== RRP12-like protein (CG2691) in Drosophila melanogaster ==

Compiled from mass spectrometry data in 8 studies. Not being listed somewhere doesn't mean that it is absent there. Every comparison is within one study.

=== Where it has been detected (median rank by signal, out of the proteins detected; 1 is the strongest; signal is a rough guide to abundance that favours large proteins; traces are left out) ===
- S2R+ cells [rank 760 of 4200 (1 study)]
- prepupa [rank 4700 of 6900 (1 study)]

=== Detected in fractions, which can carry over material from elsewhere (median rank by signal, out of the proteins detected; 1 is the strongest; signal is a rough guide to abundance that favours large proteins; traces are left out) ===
- embryo, nuclear matrix [rank 380 of 1300 (1 study)]
- Kc167 cells, nucleus [rank 660 of 3600 (1 study)]
- S2 cells, lipid droplets [rank 860 of 4100 (1 study)]
- L2-4 cells, final pellet [rank 820 of 3300 (1 study)]

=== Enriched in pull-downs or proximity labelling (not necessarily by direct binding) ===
- Golgi Mgat2-TurboID vs lacZ without TurboID [NeutrAvidin pull-downs of biotinylated proteins from fat body of Drosophila melanogaster larvae 6 h after wing imaginal disc ablation]: 3.1× (n=3)
- cytosolic V5-TurboID vs lacZ without TurboID [NeutrAvidin pull-downs of biotinylated proteins from fat body of Drosophila melanogaster larvae 6 h after wing imaginal disc ablation]: 8.9× (n=3)
- Golgi Mgat2-TurboID vs lacZ without TurboID [NeutrAvidin pull-downs of biotinylated proteins from fat body of Drosophila melanogaster larvae 0 h after wing imaginal disc ablation]: 3.5× (n=3)
- cytosolic V5-TurboID vs lacZ without TurboID [NeutrAvidin pull-downs of biotinylated proteins from fat body of Drosophila melanogaster larvae 0 h after wing imaginal disc ablation]: 12× (n=3)
- UV crosslinked vs non-crosslinked [oligo-dT polyA+ RNA pull-downs from Drosophila S2 cells]: 4.6× (n=3)